# NCU08959 Uncharacterized protein in Neurospora crassa

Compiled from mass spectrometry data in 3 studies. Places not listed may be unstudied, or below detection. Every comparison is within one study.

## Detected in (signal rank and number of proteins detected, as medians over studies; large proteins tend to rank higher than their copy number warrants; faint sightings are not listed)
  conidia — rank 540 of 3600 (1 study)
  mycelium — rank 730 of 3600 (1 study)
  cultured cells — rank 1800 of 3200 (2 studies, 1300 to 2400)